# Protein composition of mouse embryonic stem cell whole-cell extract (1 to 311 of 4363)

Total protein was extracted from whole mouse embryonic stem cells, digested and fractionated at high pH for mass spectrometry. This extract served as a reference for a nuclear fraction in a study of chromosome folding measured by DNA methylation (damC), where it helps judge how much cytoplasmic material the nuclear preparations retain.

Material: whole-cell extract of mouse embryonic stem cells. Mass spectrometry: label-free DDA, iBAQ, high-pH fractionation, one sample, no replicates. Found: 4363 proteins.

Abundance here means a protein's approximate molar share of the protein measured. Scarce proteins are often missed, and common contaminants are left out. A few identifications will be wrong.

H2bc4/H2bc9 (Histone H2B type 1-C/E/G) [Q6ZWY9]: 9.7%; H3c2 (Histone H3.2) [P84228]: 7.4%; H4c1 (Histone H4) [P62806]: 3.9%; Sumo2 (Small ubiquitin-related modifier 2) [P61957]: 2.1%; Tmsb10 (Thymosin beta-10) [Q6ZWY8]: 2%; H1-3 (Histone H1.3) [P43277]: 1.9%; H2bc7 (Histone H2B type 1-F/J/L) [P10853]: 1.6%; Rps27a (Ubiquitin-ribosomal protein eS31 fusion protein) [P62983]: 1.5%; Rps12 (Small ribosomal subunit protein eS12) [P63323]: 1.3%; Npm1 (Nucleophosmin) [Q61937]: 1.3%; Rps28 (Small ribosomal subunit protein eS28) [P62858]: 1.3%; Rps21 (Small ribosomal subunit protein eS21) [Q9CQR2]: 1.2%; H2bc12 (Histone H2B type 1-K) [Q8CGP1]: 1.1%; H2ax (Histone H2AX) [P27661]: 0.92%; Rpl29 (Large ribosomal subunit protein eL29) [P47915]: 0.9%; Rpl18a (Large ribosomal subunit protein eL20) [P62717]: 0.86%; Rps17 (Small ribosomal subunit protein eS17) [P63276]: 0.86%.
Tmsb4x (Thymosin beta-4) [P20065]: 0.82%; Rpl38 (Large ribosomal subunit protein eL38) [Q9JJI8]: 0.79%; Rps20 (Small ribosomal subunit protein uS10) [P60867]: 0.75%; Ppia (Peptidyl-prolyl cis-trans isomerase A) [P17742]: 0.74%; Ptma (Prothymosin alpha) [P26350]: 0.67%; Fau (Ubiquitin-like FUBI-ribosomal protein eS30 fusion protein) [P62862]: 0.66%; H1-4 (Histone H1.4) [P43274]: 0.66%; Rps19 (Small ribosomal subunit protein eS19) [Q9CZX8]: 0.65%; Slc25a5 (ADP/ATP translocase 2) [P51881]: 0.62%; H1-1 (Histone H1.1) [P43275]: 0.61%; H1-5 (Histone H1.5) [P43276]: 0.6%; Rps29 (Small ribosomal subunit protein uS14) [P62274]: 0.57%; Rpl36 (Large ribosomal subunit protein eL36) [P47964]: 0.55%; Rps25 (Small ribosomal subunit protein eS25) [P62852]: 0.52%; Rpl35a (Large ribosomal subunit protein eL33) [O55142]: 0.5%; Rplp1 (Large ribosomal subunit protein P1) [P47955]: 0.49%; Cfl1 (Cofilin-1) [P18760]: 0.48%.
Rps7 (Small ribosomal subunit protein eS7) [P62082]: 0.48%; Rplp2 (Large ribosomal subunit protein P2) [P99027]: 0.47%; Gapdh (Glyceraldehyde-3-phosphate dehydrogenase) [P16858]: 0.47%; Rpl14 (Large ribosomal subunit protein eL14) [Q9CR57]: 0.45%; Rpl19 (Large ribosomal subunit protein eL19) [P84099]: 0.45%; Rpl26 (Large ribosomal subunit protein uL24) [P61255]: 0.44%; Actg1 (Actin, cytoplasmic 2) [P63260]: 0.44%; H1-2 (Histone H1.2) [P15864]: 0.44%; Rps14 (Small ribosomal subunit protein uS11) [P62264]: 0.43%; H2az1/H2az2 (Histone H2A.Z) [P0C0S6]: 0.42%; Eno1 (Alpha-enolase) [P17182]: 0.4%; Rpl11 (Large ribosomal subunit protein uL5) [Q9CXW4]: 0.39%; Rpl35 (Large ribosomal subunit protein uL29) [Q6ZWV7]: 0.39%; Hnrnpa1 (Heterogeneous nuclear ribonucleoprotein A1) [P49312]: 0.38%; Rpl10a (Large ribosomal subunit protein uL1) [P53026]: 0.38%; Rps13 (Small ribosomal subunit protein uS15) [P62301]: 0.37%; Rps11 (Small ribosomal subunit protein uS17) [P62281]: 0.37%.
Hspa8 (Heat shock cognate 71 kDa protein) [P63017]: 0.36%; Rpl23a (Large ribosomal subunit protein uL23) [P62751]: 0.36%; Eif5a (Eukaryotic translation initiation factor 5A-1) [P63242]: 0.35%; Rpl17 (Large ribosomal subunit protein uL22) [Q9CPR4]: 0.35%; Rpl4 (Large ribosomal subunit protein uL4) [Q9D8E6]: 0.34%; Rps6 (Small ribosomal subunit protein eS6) [P62754]: 0.34%; Hspe1 (10 kDa heat shock protein, mitochondrial) [Q64433]: 0.33%; Eif4ebp1 (Eukaryotic translation initiation factor 4E-binding protein 1) [Q60876]: 0.33%; Rpl13 (Large ribosomal subunit protein eL13) [P47963]: 0.33%; Rps8 (Small ribosomal subunit protein eS8) [P62242]: 0.32%; Rpl30 (Large ribosomal subunit protein eL30) [P62889]: 0.31%; Eef1a1 (Elongation factor 1-alpha 1) [P10126]: 0.29%; Snu13 (NHP2-like protein 1) [Q9D0T1]: 0.28%; Lsm5 (U6 snRNA-associated Sm-like protein LSm5) [P62322]: 0.27%; Mif (Macrophage migration inhibitory factor) [P34884]: 0.27%; Fabp3 (Fatty acid-binding protein, heart) [P11404]: 0.27%; Rpl32 (Large ribosomal subunit protein eL32) [P62911]: 0.27%.
Sod1 (Superoxide dismutase [Cu-Zn]) [P08228]: 0.27%; Rps16 (Small ribosomal subunit protein uS9) [P14131]: 0.26%; Hspd1 (60 kDa heat shock protein, mitochondrial) [P63038]: 0.26%; Btf3 (Transcription factor BTF3) [Q64152]: 0.26%; Rpl37 (Large ribosomal subunit protein eL37) [Q9D823]: 0.26%; Rpl7 (Large ribosomal subunit protein uL30) [P14148]: 0.25%; Rps18 (Small ribosomal subunit protein uS13) [P62270]: 0.25%; Hist2h2aa1/H2ac20 (Histone H2A type 2-A) [Q6GSS7]: 0.25%; Rpl31 (Large ribosomal subunit protein eL31) [P62900]: 0.24%; Pgam1 (Phosphoglycerate mutase 1) [Q9DBJ1]: 0.24%; Rpl7a (Large ribosomal subunit protein eL8) [P12970]: 0.24%; Hmgb2 (High mobility group protein B2) [P30681]: 0.23%; Rps24 (Small ribosomal subunit protein eS24) [P62849]: 0.23%; Rpl8 (Large ribosomal subunit protein uL2) [P62918]: 0.23%; Erh (Enhancer of rudimentary homolog) [P84089]: 0.23%; Hsp90ab1 (Heat shock protein HSP 90-beta) [P11499]: 0.23%; Ywhaz (14-3-3 protein zeta/delta) [P63101]: 0.22%.
Rplp0 (Large ribosomal subunit protein uL10) [P14869]: 0.22%; Aldoa (Fructose-bisphosphate aldolase A) [P05064]: 0.22%; Rpl13a (Large ribosomal subunit protein uL13) [P19253]: 0.22%; Rpl27a (Large ribosomal subunit protein uL15) [P14115]: 0.21%; Hmgn2 (Non-histone chromosomal protein HMG-17) [P09602]: 0.21%; Rpl21 (Large ribosomal subunit protein eL21) [O09167]: 0.21%; Rps3a (Small ribosomal subunit protein eS1) [P97351]: 0.2%; Rpl9 (Large ribosomal subunit protein uL6) [P51410]: 0.2%; Pfn1 (Profilin-1) [P62962]: 0.2%; Hint1 (Adenosine 5'-monophosphoramidase HINT1) [P70349]: 0.2%; Cox6c (Cytochrome c oxidase subunit 6C) [Q9CPQ1]: 0.2%; Sumo3 (Small ubiquitin-related modifier 3) [Q9Z172]: 0.19%; Rpl28 (Large ribosomal subunit protein eL28) [P41105]: 0.19%; Rpl12 (Large ribosomal subunit protein uL11) [P35979]: 0.19%; Slc25a4 (ADP/ATP translocase 1) [P48962]: 0.19%; Hist1h2ab (Histone H2A type 1) [P22752]: 0.18%; Dstn (Destrin) [Q9R0P5]: 0.18%.
Banf1 (Barrier-to-autointegration factor) [O54962]: 0.18%; Naca (Nascent polypeptide-associated complex subunit alpha) [Q60817]: 0.18%; Rps2 (Small ribosomal subunit protein uS5) [P25444]: 0.18%; Prdx1 (Peroxiredoxin-1) [P35700]: 0.17%; Rpl10 (Large ribosomal subunit protein uL16) [Q6ZWV3]: 0.17%; Copz1 (Coatomer subunit zeta-1) [P61924]: 0.17%; Stmn1 (Stathmin) [P54227]: 0.17%; Gm20390 (Nucleoside diphosphate kinase) [E9PZF0]: 0.17%; Atp5mf (ATP synthase F(0) complex subunit f, mitochondrial) [P56135]: 0.16%; Eef2 (Elongation factor 2) [P58252]: 0.16%; Ptges3 (Prostaglandin E synthase 3) [Q9R0Q7]: 0.16%; Rps26 (Small ribosomal subunit protein eS26) [P62855]: 0.16%; Rps15a (Small ribosomal subunit protein uS8) [P62245]: 0.16%; Eef1b (Elongation factor 1-beta) [O70251]: 0.16%; Rps27 (Small ribosomal subunit protein eS27) [Q6ZWU9]: 0.16%; Ran (GTP-binding nuclear protein Ran) [P62827]: 0.16%; Rpl5 (Large ribosomal subunit protein uL18) [P47962]: 0.16%.
Tubb5 (Tubulin beta-5 chain) [P99024]: 0.15%; Ywhaq (14-3-3 protein theta) [P68254]: 0.15%; Kpnb1 (Importin subunit beta-1) [P70168]: 0.15%; Rpl34 (Large ribosomal subunit protein eL34) [Q9D1R9]: 0.15%; Ncl (Nucleolin) [P09405]: 0.15%; Hspb1 (Heat shock protein beta-1) [P14602]: 0.15%; Cox6b1 (Cytochrome c oxidase subunit 6B1) [P56391]: 0.15%; Rpl18 (Large ribosomal subunit protein eL18) [P35980]: 0.15%; Snrpd3 (Small nuclear ribonucleoprotein Sm D3) [P62320]: 0.14%; Srsf3 (Serine/arginine-rich splicing factor 3) [P84104]: 0.14%; Rpl24 (Large ribosomal subunit protein eL24) [Q8BP67]: 0.14%; Cacybp (Calcyclin-binding protein) [Q9CXW3]: 0.14%; Dbi (Acyl-CoA-binding protein) [P31786]: 0.14%; Ldha (L-lactate dehydrogenase A chain) [P06151]: 0.14%; Pkm (Pyruvate kinase PKM) [P52480]: 0.13%; Clta (Clathrin light chain A) [O08585]: 0.13%; Mtch2 (Mitochondrial carrier homolog 2) [Q791V5]: 0.13%.
Pgk1 (Phosphoglycerate kinase 1) [P09411]: 0.13%; Nop10 (H/ACA ribonucleoprotein complex subunit 3) [Q9CQS2]: 0.12%; Rbx1 (E3 ubiquitin-protein ligase RBX1) [P62878]: 0.12%; Trim28 (Transcription intermediary factor 1-beta) [Q62318]: 0.12%; Atox1 (Copper transport protein ATOX1) [O08997]: 0.12%; Cct5 (T-complex protein 1 subunit epsilon) [P80316]: 0.12%; Tuba1b (Tubulin alpha-1B chain) [P05213]: 0.12%; Ak2 (Adenylate kinase 2, mitochondrial) [Q9WTP6]: 0.12%; Rps27l (Small ribosomal subunit protein eS27-like) [Q6ZWY3]: 0.12%; Tcp1 (T-complex protein 1 subunit alpha) [P11983]: 0.12%; Ywhag (14-3-3 protein gamma) [P61982]: 0.12%; Mix23 (Protein MIX23) [Q8R3Q6]: 0.12%; Cct6a (T-complex protein 1 subunit zeta) [P80317]: 0.12%; Rpl27 (Large ribosomal subunit protein eL27) [P61358]: 0.12%; Rpl22 (Large ribosomal subunit protein eL22) [P67984]: 0.11%; Rps4x (Small ribosomal subunit protein eS4) [P62702]: 0.11%; Tpm3 (Tropomyosin alpha-3 chain) [P21107]: 0.11%.
Cct7 (T-complex protein 1 subunit eta) [P80313]: 0.11%; Hsp90aa1 (Heat shock protein HSP 90-alpha) [P07901]: 0.1%; Sf3b5 (Splicing factor 3B subunit 5) [Q923D4]: 0.1%; Atp5mj (ATP synthase F(0) complex subunit j, mitochondrial) [P56379]: 0.1%; Rpsa (Small ribosomal subunit protein uS2) [P14206]: 0.1%; St13 (Hsc70-interacting protein) [Q99L47]: 0.099%; Park7 (Parkinson disease protein 7 homolog) [Q99LX0]: 0.099%; Ywhae (14-3-3 protein epsilon) [P62259]: 0.097%; Sec61b (Protein transport protein Sec61 subunit beta) [Q9CQS8]: 0.097%; Rpl37a (Large ribosomal subunit protein eL43) [P61514]: 0.097%; Eif4a1 (Eukaryotic initiation factor 4A-I) [P60843]: 0.096%; Rps5 (Small ribosomal subunit protein uS7) [P97461]: 0.095%; Rpl6 (Large ribosomal subunit protein eL6) [P47911]: 0.095%; Cct4 (T-complex protein 1 subunit delta) [P80315]: 0.095%; Atp5me (ATP synthase F(0) complex subunit e, mitochondrial) [Q06185]: 0.094%; Rpl23 (Large ribosomal subunit protein uL14) [P62830]: 0.094%; Gemin2 (Gem-associated protein 2) [Q9CQQ4]: 0.094%.
Rpl3 (Large ribosomal subunit protein uL3) [P27659]: 0.092%; Ube2i (SUMO-conjugating enzyme UBC9) [P63280]: 0.092%; Eef1d (Elongation factor 1-delta) [P57776]: 0.09%; Jpt1 (Jupiter microtubule associated homolog 1) [P97825]: 0.089%; Trir (Telomerase RNA component interacting RNase) [Q9D735]: 0.089%; Rpl15 (Large ribosomal subunit protein eL15) [Q9CZM2]: 0.088%; Phb1 (Prohibitin 1) [P67778]: 0.087%; Npm3 (Nucleoplasmin-3) [Q9CPP0]: 0.086%; Ube2v1 (Ubiquitin-conjugating enzyme E2 variant 1) [Q9CZY3]: 0.085%; Igf2bp1 (Insulin-like growth factor 2 mRNA-binding protein 1) [O88477]: 0.084%; Cct2 (T-complex protein 1 subunit beta) [P80314]: 0.084%; Dynll1 (Dynein light chain 1, cytoplasmic) [P63168]: 0.084%; Tkt (Transketolase) [P40142]: 0.083%; Chchd2 (Coiled-coil-helix-coiled-coil-helix domain-containing protein 2) [Q9D1L0]: 0.083%; Stip1 (Stress-induced-phosphoprotein 1) [Q60864]: 0.082%; Hmga1 (High mobility group protein HMG-I/HMG-Y) [P17095]: 0.082%; Btf3l4 (Transcription factor BTF3 homolog 4) [Q9CQH7]: 0.081%.
Ptms (Parathymosin) [Q9D0J8]: 0.081%; Dpy30 (Protein dpy-30 homolog) [Q99LT0]: 0.08%; U2af1 (Splicing factor U2AF 35 kDa subunit) [Q9D883]: 0.078%; Hmgb1 (High mobility group protein B1) [P63158]: 0.078%; Pcna (Proliferating cell nuclear antigen) [P17918]: 0.077%; Sec61g (Protein transport protein Sec61 subunit gamma) [P60060]: 0.077%; Clns1a (Methylosome subunit pICln) [Q923F1]: 0.076%; Tpt1 (Translationally-controlled tumor protein) [P63028]: 0.075%; Snrpg (Small nuclear ribonucleoprotein G) [P62309]: 0.074%; Nutf2 (Nuclear transport factor 2) [P61971]: 0.074%; Mdh2 (Malate dehydrogenase, mitochondrial) [P08249]: 0.074%; Lsm8 (U6 snRNA-associated Sm-like protein LSm8) [Q6ZWM4]: 0.074%; Bola2 (BolA-like protein 2) [Q8BGS2]: 0.073%; Hnrnpa2b1 (Heterogeneous nuclear ribonucleoproteins A2/B1) [O88569]: 0.073%; Pa2g4 (Proliferation-associated protein 2G4) [P50580]: 0.072%; Set (Protein SET) [Q9EQU5]: 0.072%; Calm1 (Calmodulin) [Q3UKW2]: 0.071%.
Ywhah (14-3-3 protein eta) [P68510]: 0.071%; Hnrnpc (Heterogeneous nuclear ribonucleoproteins C1/C2) [Q9Z204]: 0.069%; Snrpb (Small nuclear ribonucleoprotein-associated protein B) [P27048]: 0.068%; Srp14 (Signal recognition particle 14 kDa protein) [P16254]: 0.068%; Pebp1 (Phosphatidylethanolamine-binding protein 1) [P70296]: 0.068%; Phgdh (D-3-phosphoglycerate dehydrogenase) [Q61753]: 0.067%; Eif1 (Eukaryotic translation initiation factor 1) [P48024]: 0.067%; Snrpd1 (Small nuclear ribonucleoprotein Sm D1) [P62315]: 0.067%; Hnrnpf (Heterogeneous nuclear ribonucleoprotein F) [Q9Z2X1]: 0.066%; Hmgn1 (Non-histone chromosomal protein HMG-14) [P18608]: 0.065%; Atp6v1g1 (V-type proton ATPase subunit G 1) [Q9CR51]: 0.065%; Cct8 (T-complex protein 1 subunit theta) [P42932]: 0.064%; Snrpf (Small nuclear ribonucleoprotein F) [P62307]: 0.064%; Atp5f1a (ATP synthase F(1) complex subunit alpha, mitochondrial) [Q03265]: 0.064%; Pabpc1 (Polyadenylate-binding protein 1) [P29341]: 0.063%; Snrpd2 (Small nuclear ribonucleoprotein Sm D2) [P62317]: 0.063%; Sub1 (Activated RNA polymerase II transcriptional coactivator p15) [P11031]: 0.063%.
Taldo1 (Transaldolase) [Q93092]: 0.062%; Ywhab (14-3-3 protein beta/alpha) [Q9CQV8]: 0.062%; Sh3bgrl3 (SH3 domain-binding glutamic acid-rich-like protein 3) [Q91VW3]: 0.062%; Lsm2 (U6 snRNA-associated Sm-like protein LSm2) [O35900]: 0.062%; Dut (Deoxyuridine 5'-triphosphate nucleotidohydrolase) [Q9CQ43]: 0.061%; Mtatp8 (ATP synthase F(0) complex subunit 8) [P03930]: 0.061%; Ahcy (Adenosylhomocysteinase) [P50247]: 0.061%; Hnrnpab (Heterogeneous nuclear ribonucleoprotein A/B) [Q99020]: 0.06%; Sarnp (SAP domain-containing ribonucleoprotein) [Q9D1J3]: 0.06%; Slc35a4 [A0A087WQH8]: 0.059%; Aimp2 (Aminoacyl tRNA synthase complex-interacting multifunctional protein 2) [Q8R3V2]: 0.058%; Arhgdia (Rho GDP-dissociation inhibitor 1) [Q99PT1]: 0.058%; Lin28a (Protein lin-28 homolog A) [Q8K3Y3]: 0.058%; Vdac1 (Non-selective voltage-gated ion channel VDAC1) [Q60932]: 0.058%; Pnp (Purine nucleoside phosphorylase) [P23492]: 0.057%; Hnrnpu (Heterogeneous nuclear ribonucleoprotein U) [Q8VEK3]: 0.057%; Adh5 (Alcohol dehydrogenase class-3) [P28474]: 0.056%.
Hnrnpa3 (Heterogeneous nuclear ribonucleoprotein A3) [Q8BG05]: 0.055%; Raly (RNA-binding protein Raly) [Q64012]: 0.055%; Rab1a (small monomeric GTPase) [Q5SW88]: 0.055%; Rps9 (Small ribosomal subunit protein uS4) [Q6ZWN5]: 0.055%; Snrpe (Small nuclear ribonucleoprotein E) [P62305]: 0.055%; Psma5 (Proteasome subunit alpha type-5) [Q9Z2U1]: 0.054%; Utf1 (Undifferentiated embryonic cell transcription factor 1) [Q6J1H4]: 0.054%; Atp5f1b (ATP synthase F(1) complex catalytic subunit beta, mitochondrial) [P56480]: 0.054%; Mtpn (Myotrophin) [P62774]: 0.052%; Cct3 (T-complex protein 1 subunit gamma) [P80318]: 0.052%; Lmnb1 (Lamin-B1) [P14733]: 0.052%; Rps23 (Small ribosomal subunit protein uS12) [P62267]: 0.051%; Pabpn1 (Polyadenylate-binding protein 2) [Q8CCS6]: 0.05%; Fam136a (Protein FAM136A) [Q9CR98]: 0.05%; Gpi (Glucose-6-phosphate isomerase) [P06745]: 0.05%; Tomm6 (Mitochondrial import receptor subunit TOM6 homolog) [Q9CQN3]: 0.05%; Ciapin1 (Anamorsin) [Q8WTY4]: 0.049%.
Kpna2 (Importin subunit alpha-1) [P52293]: 0.049%; Tpi1 (Triosephosphate isomerase) [P17751]: 0.048%; Eef1g (Elongation factor 1-gamma) [Q9D8N0]: 0.047%; Psmb4 (Proteasome subunit beta type-4) [P99026]: 0.047%; Pfdn1 (Prefoldin subunit 1) [Q9CWM4]: 0.047%; Atp5f1c (ATP synthase F(1) complex subunit gamma, mitochondrial) [Q91VR2]: 0.046%; Ubxn1 (UBX domain-containing protein 1) [Q922Y1]: 0.046%; Ptbp1 (Polypyrimidine tract-binding protein 1) [P17225]: 0.046%; Prpf19 (Pre-mRNA-processing factor 19) [Q99KP6]: 0.046%; Pgls (6-phosphogluconolactonase) [Q9CQ60]: 0.046%; Rpl36a (Large ribosomal subunit protein eL42) [P83882]: 0.046%; Glrx3 (Glutaredoxin-3) [Q9CQM9]: 0.045%; Alyref/Alyref2 (THO complex subunit 4) [O08583]: 0.044%; Rps15 (Small ribosomal subunit protein uS19) [P62843]: 0.044%; Eef1e1 (Eukaryotic translation elongation factor 1 epsilon-1) [Q9D1M4]: 0.044%; Ndufa2 (NADH dehydrogenase [ubiquinone] 1 alpha subcomplex subunit 2) [Q9CQ75]: 0.043%; Itpa (Inosine triphosphate pyrophosphatase) [Q9D892]: 0.043%.
D8Ertd738e (Leydig cell tumor 10 kDa protein homolog) [Q8R1F0]: 0.043%; Eny2 (Transcription and mRNA export factor ENY2) [Q9JIX0]: 0.043%; Hnrnpl (Heterogeneous nuclear ribonucleoprotein L) [G5E924]: 0.042%; Rbm3 (RNA-binding protein 3) [O89086]: 0.042%; Rps3 (Small ribosomal subunit protein uS3) [P62908]: 0.042%; Ybx1 (Y-box-binding protein 1) [P62960]: 0.042%; Lgals1 (Galectin-1) [P16045]: 0.042%; Vim (Vimentin) [P20152]: 0.041%; Serf2/Serf1 (Small EDRK-rich factor 2) [P84102]: 0.041%; Cox5a (Cytochrome c oxidase subunit 5A, mitochondrial) [P12787]: 0.041%; Psmd6 (26S proteasome non-ATPase regulatory subunit 6) [Q99JI4]: 0.041%; Ckb (Creatine kinase B-type) [Q04447]: 0.04%; Slirp (SRA stem-loop-interacting RNA-binding protein, mitochondrial) [Q9D8T7]: 0.04%; Hspa4 (Heat shock 70 kDa protein 4) [Q61316]: 0.04%; Uchl1 (Ubiquitin carboxyl-terminal hydrolase isozyme L1) [Q9R0P9]: 0.04%; Ppp2ca (Serine/threonine-protein phosphatase 2A catalytic subunit alpha isoform) [P63330]: 0.04%; Aprt (Adenine phosphoribosyltransferase) [P08030]: 0.039%.
Psma1 (Proteasome subunit alpha type-1) [Q9R1P4]: 0.039%; Cstb (Cystatin-B) [Q62426]: 0.039%; Rpa3 (Replication protein A 14 kDa subunit) [Q9CQ71]: 0.039%; Cbx3 (Chromobox protein homolog 3) [P23198]: 0.038%; Psme3 (Proteasome activator complex subunit 3) [P61290]: 0.038%; Ptrh2 (Peptidyl-tRNA hydrolase 2, mitochondrial) [Q8R2Y8]: 0.037%; Vcp (Transitional endoplasmic reticulum ATPase) [Q01853]: 0.037%; Bax (Apoptosis regulator BAX) [Q07813]: 0.037%; Jpt2 (Jupiter microtubule associated homolog 2) [Q6PGH2]: 0.037%; G3bp1 (Ras GTPase-activating protein-binding protein 1) [P97855]: 0.037%; Capzb (F-actin-capping protein subunit beta) [P47757]: 0.036%; Nifk (MKI67 FHA domain-interacting nucleolar phosphoprotein) [Q91VE6]: 0.036%; Atp5pb (ATP synthase peripheral stalk subunit b, mitochondrial) [Q9CQQ7]: 0.036%; Nono (Non-POU domain-containing octamer-binding protein) [Q99K48]: 0.036%; Cox6a1 (Cytochrome c oxidase subunit 6A1, mitochondrial) [P43024]: 0.036%; Srsf2 (Serine/arginine-rich splicing factor 2) [Q62093]: 0.036%; Eif3k (Eukaryotic translation initiation factor 3 subunit K) [Q9DBZ5]: 0.036%.
Polr2k (DNA-directed RNA polymerases I, II, and III subunit RPABC4) [Q63871]: 0.036%; Higd1a (HIG1 domain family member 1A, mitochondrial) [Q9JLR9]: 0.035%; Nhp2 (H/ACA ribonucleoprotein complex subunit 2) [Q9CRB2]: 0.035%; Eif3m (Eukaryotic translation initiation factor 3 subunit M) [Q99JX4]: 0.035%; Nap1l1 (Nucleosome assembly protein 1-like 1) [P28656]: 0.035%.

Histones and cytoplasmic ribosomal proteins dominate, together with small abundant proteins such as thymosin beta-4 and beta-10, prothymosin alpha, cyclophilin A and cofilin-1. Glycolytic enzymes such as GAPDH and alpha-enolase, and the mitochondrial ADP/ATP translocase, are also near the top, which fits a whole-cell lysate. Very short proteins such as thymosins yield few peptides, so their estimated abundance is less certain than that of larger proteins.